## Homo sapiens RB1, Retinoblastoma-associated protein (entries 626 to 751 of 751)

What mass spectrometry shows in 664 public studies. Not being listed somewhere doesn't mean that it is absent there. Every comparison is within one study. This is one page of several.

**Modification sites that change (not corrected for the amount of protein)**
• S788 phosphorylation (P06400): human Jurkat T cells | activation for 18 h vs unstimulated | 1.6x lower (n=3)
• S795 phosphorylation (P06400): human 59M ovarian cancer cells | CT45 siRNA vs control siRNA, carboplatin | quantified only in siCtrl carboplatin (n=4)
• S795 phosphorylation (P06400): FACS-sorted erythroid cells from in vitro differentiation of human CD34+ hematopoietic stem and progenitor cells | orthochromatic stage vs polychromatophilic stage | 8.8x lower (n=4)
• S795 phosphorylation (P06400): human NCI-H358 lung cancer cells | MRTX1257 (24 h) vs DMSO | 3.6x lower (n=4)
• S795 phosphorylation (P06400): human Jurkat T cells | activation for 6 h vs unstimulated | 2.4x lower (n=3)
• S795 phosphorylation (P06400): human Jurkat T cells | activation for 18 h vs unstimulated | 1.7x lower (n=3)
• S795 phosphorylation (P06400): human MIA PaCa-2 pancreatic cancer cells | MRTX1257 (24 h) vs DMSO | 4.2x lower (n=4)
• S795 phosphorylation (P06400): human PANC-1 pancreatic carcinoma cells | vvDD-IL2 vaccinia virus infection vs mock | 2.5x lower (n=4)
• S795 phosphorylation (P06400): human SW837 colorectal cancer cells | MRTX1257 (24 h) vs DMSO | 1.9x lower (n=4)
• S795 phosphorylation (P06400): human U251 glioblastoma cells | 10 µM ALGERNON (72 h) vs untreated | 2x higher (n=4)
• S807 phosphorylation (P06400): human cardiac myocytes (HCM) in culture | 10% serum (10 min) vs untreated | 3.2x lower (n=4)
• S807 phosphorylation (P06400): FACS-sorted erythroid cells from in vitro differentiation of human CD34+ hematopoietic stem and progenitor cells | orthochromatic stage vs polychromatophilic stage | 8x lower (n=4)
• S807 phosphorylation (P06400): human NCI-H358 lung cancer cells | MRTX1257 (24 h) vs DMSO | 4.3x lower (n=4)
• S807 phosphorylation (P06400): human Jurkat T cells | activation for 6 h vs unstimulated | 1.8x lower (n=3)
• S807 phosphorylation (P06400): human pancreatic ductal adenocarcinoma cells | copanlisib (24 h) vs vehicle control (24 h) | 2.5x lower (n=3)
• S807 phosphorylation (P06400): human pancreatic ductal adenocarcinoma cells | copanlisib plus subasumstat (24 h) vs vehicle control (24 h) | 2.2x lower (n=3)
• S807 phosphorylation (P06400): human retinal pigment epithelial cells | okadaic acid vs untreated | 1.5x lower (n=3)
• S807 phosphorylation (P06400): human RPE1 epithelial cells | DYRK1B-SFB overexpression (doxycycline, 36 h) vs DYRK1B control line | 5x lower (n=2)
• S807 phosphorylation (P06400): human RPE-1 retinal pigment epithelial cells | DYRK1A(WT)-SFB overexpression vs parental | 5.4x lower (n=4)
• S807 phosphorylation (P06400): human RPE-1 retinal pigment epithelial cells | kinase-dead DYRK1A(K188R)-SFB vs wild-type DYRK1A-SFB overexpression | 6.5x higher (n=4)
• S807 phosphorylation (P06400): human pluripotent stem cells differentiating into cerebral organoids | 4 days vs 0 min of differentiation | 2.9x higher (n=4)
• S807 phosphorylation (P06400): human pluripotent stem cells differentiating into cerebral organoids | 8 days vs 0 min of differentiation | 2.3x higher (n=4)
• S807 phosphorylation (P06400): human SW837 colorectal cancer cells | MRTX1257 (24 h) vs DMSO | 1.4x lower (n=4)
• S807 phosphorylation (P06400): human SW837 colorectal cancer cells | MRTX1257 (72 h) vs DMSO | 1.4x lower (n=4)
• S807 phosphorylation (P06400): human T24 bladder cancer cells | hypoxia and glucose deprivation vs normoxia and glucose-replete | 11x lower (n=3)
• S807 phosphorylation (P06400): human U251 glioblastoma cells | 10 µM ALGERNON (72 h) vs untreated | 1.7x higher (n=4)
• S811 phosphorylation (P06400): FACS-sorted erythroid cells from in vitro differentiation of human CD34+ hematopoietic stem and progenitor cells | orthochromatic stage vs polychromatophilic stage | 8x lower (n=4)
• S811 phosphorylation (P06400): human Jurkat T cells | activation for 6 h vs unstimulated | 1.9x lower (n=3)
• S811 phosphorylation (P06400): human Jurkat T cells | activation for 18 h vs unstimulated | 1.6x lower (n=3)
• S811 phosphorylation (P06400): human OVCAR5 ovarian cancer cells | cisplatin for 24 h vs untreated, V5-CT45 cells | 1.7x higher (n=4)
• S811 phosphorylation (P06400): human PANC-1 pancreatic carcinoma cells | vvDD-IL2 vaccinia virus infection vs mock | 2.2x lower (n=4)
• S811 phosphorylation (P06400): human pancreatic ductal adenocarcinoma cells | copanlisib (24 h) vs vehicle control (24 h) | 2.4x lower (n=3)
• S811 phosphorylation (P06400): human pancreatic ductal adenocarcinoma cells | copanlisib plus subasumstat (24 h) vs vehicle control (24 h) | 2.3x lower (n=3)
• S811 phosphorylation (P06400): human RPE1 epithelial cells | DYRK1B-SFB overexpression (doxycycline, 36 h) vs DYRK1B control line | 21x lower (n=2)
• S811 phosphorylation (P06400): human U251 glioblastoma cells | 10 µM ALGERNON (72 h) vs untreated | 1.7x higher (n=4)
• S816 phosphorylation (P06400): human PANC-1 pancreatic carcinoma cells | vvDD-IL2 vaccinia virus infection vs mock | 2x lower (n=4)
• S834 phosphorylation (P06400): human DLD-1 cells | 10% serum (10 min) vs untreated | 6.8x higher (n=4)
• S834 phosphorylation (P06400): human HaCaT cells | 10% serum (10 min) vs untreated | 16x higher (n=4)
• S834 phosphorylation (P06400): human ML-1 cells | 10% serum (10 min) vs untreated | 7.8x higher (n=4)
• S838 phosphorylation (P06400): human RPE-1 retinal pigment epithelial cells | DYRK1A(WT)-SFB overexpression vs parental | 4.3x lower (n=4)
• S838 phosphorylation (P06400): human RPE-1 retinal pigment epithelial cells | kinase-dead DYRK1A(K188R)-SFB vs wild-type DYRK1A-SFB overexpression | 3.2x higher (n=4)
• S855 phosphorylation (P06400): human BL-2 Burkitt lymphoma cells | 30 min anti-IgM stimulation vs unstimulated, both with DMSO solvent | 1.4x lower (n=2)
• S855 phosphorylation (P06400): human ML-1 cells | 10% serum (10 min) vs untreated | 2.3x lower (n=4)
• S855 phosphorylation (P06400): human U251 glioblastoma cells | 10 µM ALGERNON (72 h) vs untreated | 2.3x higher (n=4)
• S866 phosphorylation (P06400): human OVCAR5 ovarian cancer cells | cisplatin for 24 h vs untreated, V5 control cells | quantified only in V5 cisplatin 24h (n=4)
• S866 phosphorylation (P06400): human PANC-1 pancreatic carcinoma cells | vvDD-IL2 vaccinia virus infection vs mock | 1.6x lower (n=4)
• S882 phosphorylation (P06400): human Jurkat T cells | activation for 6 h vs unstimulated | 1.5x lower (n=3)
• S919 phosphorylation (P06400): human SW-480 colorectal adenocarcinoma cells | LB-100 (4 µM, 12 h) vs untreated | quantified only in LB-100 (n=4)
• T252 phosphorylation (P06400): FACS-sorted erythroid cells from in vitro differentiation of human CD34+ hematopoietic stem and progenitor cells | orthochromatic stage vs polychromatophilic stage | 5.7x lower (n=4)
• T252 phosphorylation (P06400): human NCI-H358 lung cancer cells | MRTX1257 (24 h) vs DMSO | 2x lower (n=4)
• T252 phosphorylation (P06400): human HepG2 cells | 10% serum (10 min) vs untreated | 2.2x lower (n=4)
• T252 phosphorylation (P06400): human ML-1 cells | 10% serum (10 min) vs untreated | 1.6x lower (n=4)
• T252 phosphorylation (P06400): human OVCAR5 ovarian cancer cells | cisplatin for 24 h vs untreated, V5-CT45 cells | 2x higher (n=4)
• T252 phosphorylation (P06400): human SW-480 colorectal adenocarcinoma cells | LB-100 (4 µM, 12 h) vs untreated | 1.8x higher (n=4)
• T353 phosphorylation (P06400): human RPE-1 retinal pigment epithelial cells | DYRK1A(WT)-SFB overexpression vs parental | 4x lower (n=4)
• T353 phosphorylation (P06400): human RPE-1 retinal pigment epithelial cells | kinase-dead DYRK1A(K188R)-SFB vs wild-type DYRK1A-SFB overexpression | 3x higher (n=4)
• T353 phosphorylation (P06400): human T24 bladder cancer cells | hypoxia and glucose deprivation vs normoxia and glucose-replete | 2.6x lower (n=3)
• T356 phosphorylation (P06400): human NCI-H358 lung cancer cells | MRTX1257 (24 h) vs DMSO | 2.4x lower (n=4)
• T356 phosphorylation (P06400): human Jurkat T cells | activation for 6 h vs unstimulated | 1.8x lower (n=3)
• T356 phosphorylation (P06400): human MIA PaCa-2 pancreatic cancer cells | MRTX1257 (24 h) vs DMSO | 2.8x lower (n=4)
• T356 phosphorylation (P06400): human PANC-1 pancreatic carcinoma cells | vvDD-IL2 vaccinia virus infection vs mock | 1.6x lower (n=4)
• T356 phosphorylation (P06400): human retinal pigment epithelial cells | USP7 inhibitor (2 h) vs untreated | 1.3x lower (n=3)
• T356 phosphorylation (P06400): human retinal pigment epithelial cells | USP7 inhibitor (4 h) vs untreated | 1.7x lower (n=2)
• T356 phosphorylation (P06400): human retinal pigment epithelial cells | okadaic acid vs untreated | 1.5x lower (n=3)
• T356 phosphorylation (P06400): human RPE1 epithelial cells | DYRK1B-SFB overexpression (doxycycline, 36 h) vs DYRK1B control line | 3.7x lower (n=2)
• T356 phosphorylation (P06400): human RPE-1 retinal pigment epithelial cells | DYRK1A(WT)-SFB overexpression vs parental | 5.4x lower (n=4)
• T356 phosphorylation (P06400): human RPE-1 retinal pigment epithelial cells | kinase-dead DYRK1A(K188R)-SFB vs wild-type DYRK1A-SFB overexpression | 6.3x higher (n=4)
• T356 phosphorylation (P06400): human SW837 colorectal cancer cells | MRTX1257 (24 h) vs DMSO | 1.6x lower (n=4)
• T356 phosphorylation (P06400): human SW837 colorectal cancer cells | MRTX1257 (72 h) vs DMSO | 1.3x lower (n=4)
• T356 phosphorylation (P06400): human U251 glioblastoma cells | 10 µM ALGERNON (72 h) vs untreated | 1.7x higher (n=4)
• T373 phosphorylation (P06400): human cardiac myocytes (HCM) in culture | 10% serum (10 min) vs untreated | 3x higher (n=4)
• T373 phosphorylation (P06400): human H1944 lung adenocarcinoma cells grown after hormone deprivation | hydrocortisone (2.75 µM, 48 h) vs vehicle | 2.4x lower (n=3)
• T373 phosphorylation (P06400): human NCI-H358 lung cancer cells | MRTX1257 (24 h) vs DMSO | 1.9x lower (n=4)
• T373 phosphorylation (P06400): human HMEC-1 microvascular endothelial cells | calcium ionophore-derived EVs (30 min) vs PBS | 1.8x higher (n=3)
• T373 phosphorylation (P06400): human Jurkat T cells | activation for 6 h vs unstimulated | 2.1x lower (n=3)
• T373 phosphorylation (P06400): human MIA PaCa-2 pancreatic cancer cells | MRTX1257 (24 h) vs DMSO | 1.5x lower (n=4)
• T373 phosphorylation (P06400): human OVCAR5 ovarian cancer cells | cisplatin for 24 h vs untreated, V5 control cells | 1.7x lower (n=4)
• T373 phosphorylation (P06400): human OVCAR5 ovarian cancer cells | cisplatin for 24 h vs untreated, V5-CT45 cells | 2.7x lower (n=4)
• T373 phosphorylation (P06400): human retinal pigment epithelial cells | USP7 inhibitor (4 h) vs untreated | 1.3x lower (n=2)
• T373 phosphorylation (P06400): human RPE1 epithelial cells | DYRK1B-SFB overexpression (doxycycline, 36 h) vs DYRK1B control line | 1.6x lower (n=2)
• T373 phosphorylation (P06400): human RPE-1 retinal pigment epithelial cells | DYRK1A(WT)-SFB overexpression vs parental | 3.4x lower (n=4)
• T373 phosphorylation (P06400): human RPE-1 retinal pigment epithelial cells | kinase-dead DYRK1A(K188R)-SFB vs wild-type DYRK1A-SFB overexpression | 3.3x higher (n=4)
• T373 phosphorylation (P06400): human skin-derived mast cells cultured from skin | SCF (8 min) vs untreated | 2.1x higher (n=3)
• T373 phosphorylation (P06400): human skin-derived mast cells cultured from skin | SCF (30 min) vs untreated | 1.7x higher (n=3)
• T373 phosphorylation (P06400): human skin-derived mast cells cultured from foreskin tissue | SCF (8 min) vs untreated | 2.1x higher (n=3)
• T373 phosphorylation (P06400): human skin-derived mast cells cultured from foreskin tissue | SCF (30 min) vs untreated | 1.7x higher (n=3)
• T373 phosphorylation (P06400): human pluripotent stem cells differentiating into cerebral organoids | 8 days vs 0 min of differentiation | 1.3x higher (n=4)
• T373 phosphorylation (P06400): human U251 glioblastoma cells | 10 µM ALGERNON (72 h) vs untreated | 1.7x higher (n=4)
• T625 phosphorylation (P06400): human BT-474 cells | 10% serum (10 min) vs untreated | 1.8x higher (n=4)
• T625 phosphorylation (P06400): human DLD-1 cells | 10% serum (10 min) vs untreated | 4.5x higher (n=4)
• T625 phosphorylation (P06400): human ML-1 cells | 10% serum (10 min) vs untreated | 3.1x higher (n=4)
• T625 phosphorylation (P06400): human OVCAR5 ovarian cancer cells | cisplatin for 24 h vs untreated, V5-CT45 cells | 2x lower (n=4)
• T778 phosphorylation (P06400): human HepG2 cells | 10% serum (10 min) vs untreated | 46x higher (n=4)
• T821 phosphorylation (P06400): human BE(2)-C MYCN-amplified neuroblastoma cells | MitoQ vs untreated | 2.6x lower (n=3)
• T821 phosphorylation (P06400): human NCI-H358 lung cancer cells | MRTX1257 (24 h) vs DMSO | 2.5x lower (n=4)
• T821 phosphorylation (P06400): human Jurkat T cells | activation for 15 min vs unstimulated | 2x higher (n=3)
• T821 phosphorylation (P06400): human Jurkat T cells | activation for 6 h vs unstimulated | 2.3x higher (n=3)
• T821 phosphorylation (P06400): human Jurkat T cells | activation for 18 h vs unstimulated | 1.9x higher (n=3)
• T821 phosphorylation (P06400): human MIA PaCa-2 pancreatic cancer cells | MRTX1257 (24 h) vs DMSO | 2.6x lower (n=4)
• T821 phosphorylation (P06400): human RPE1 epithelial cells | DYRK1B-SFB overexpression (doxycycline, 36 h) vs DYRK1B control line | 4.1x lower (n=2)
• T821 phosphorylation (P06400): human RPE-1 retinal pigment epithelial cells | DYRK1A(WT)-SFB overexpression vs parental | 3.3x lower (n=4)
• T821 phosphorylation (P06400): human RPE-1 retinal pigment epithelial cells | kinase-dead DYRK1A(K188R)-SFB vs wild-type DYRK1A-SFB overexpression | 3x higher (n=4)
• T821 phosphorylation (P06400): human pluripotent stem cells differentiating into cerebral organoids | 8 days vs 0 min of differentiation | 1.4x higher (n=4)
• T821 phosphorylation (P06400): human T24 bladder cancer cells | hypoxia and glucose deprivation vs normoxia and glucose-replete | 2.2x lower (n=3)
• T821 phosphorylation (P06400): human U251 glioblastoma cells | 10 µM ALGERNON (72 h) vs untreated | 1.9x higher (n=4)
• T821 phosphorylation (P06400): human U251 glioblastoma cells carrying doxycycline-inducible shRNA | DYRK1A knockdown (doxycycline 72 h) vs same cells without doxycycline | 1.6x higher (n=4)
• T821 and/or T826 phosphorylation (P06400): mononuclear cells from acute myeloid leukemia patient blood, snap-frozen | overnight delay vs direct processing, both snap-frozen | 5.2x lower (n=2)
• T826 phosphorylation (P06400): FACS-sorted erythroid cells from in vitro differentiation of human CD34+ hematopoietic stem and progenitor cells | orthochromatic stage vs polychromatophilic stage | 7x lower (n=4)
• T826 phosphorylation (P06400): human NCI-H358 lung cancer cells | MRTX1257 (24 h) vs DMSO | 2.4x lower (n=4)
• T826 phosphorylation (P06400): human Jurkat T cells | activation for 15 min vs unstimulated | 3.7x higher (n=3)
• T826 phosphorylation (P06400): human Jurkat T cells | activation for 6 h vs unstimulated | 4.4x higher (n=3)
• T826 phosphorylation (P06400): human Jurkat T cells | activation for 18 h vs unstimulated | 3.6x higher (n=3)
• T826 phosphorylation (P06400): human PANC-1 pancreatic carcinoma cells | vvDD-IL2 vaccinia virus infection vs mock | 1.5x lower (n=4)
• T826 phosphorylation (P06400): human RPE-1 retinal pigment epithelial cells | DYRK1A(WT)-SFB overexpression vs parental | 2x lower (n=4)
• T826 phosphorylation (P06400): human RPE-1 retinal pigment epithelial cells | kinase-dead DYRK1A(K188R)-SFB vs wild-type DYRK1A-SFB overexpression | 1.9x higher (n=4)
• T841 phosphorylation (P06400): human BL-2 Burkitt lymphoma cells | 30 min anti-IgM stimulation vs unstimulated, both with DMSO solvent | 1.8x lower (n=2)
• T841 phosphorylation (P06400): human HCT116 cells | Salmonella infection (30 min) vs uninfected | 2.6x lower (n=3)
• Y606 phosphorylation (P06400): human cardiac myocytes (HCM) in culture | 10% serum (10 min) vs untreated | 11x lower (n=4)
• Y790 phosphorylation (P06400): human cardiac myocytes (HCM) in culture | 10% serum (10 min) vs untreated | 11x lower (n=4)
• Y790 phosphorylation (P06400): human DLD-1 cells | 10% serum (10 min) vs untreated | 4.5x higher (n=4)
• Y805 phosphorylation (P06400): human pancreatic ductal adenocarcinoma cells | copanlisib (24 h) vs vehicle control (24 h) | 2.6x lower (n=3)
• Y805 phosphorylation (P06400): human pancreatic ductal adenocarcinoma cells | copanlisib plus subasumstat (24 h) vs vehicle control (24 h) | 2.2x lower (n=3)
• Y805 phosphotyrosine (P06400): human TMD8 lymphoma cells expressing BTK | BTK L528W vs wild-type BTK, both DMSO-treated | 1.6x higher (n=2)
• Y805 phosphotyrosine (P06400): human TMD8 lymphoma cells expressing BTK | pirtobrutinib vs DMSO in wild-type BTK cells | 1.6x lower (n=2)
• Y805 phosphotyrosine (P06400): human TMD8 lymphoma cells expressing BTK | pirtobrutinib vs DMSO in BTK L528W cells | 1.8x lower (n=3)
• Y813 phosphorylation (P06400): human DLD-1 cells | 10% serum (10 min) vs untreated | 14x lower (n=4)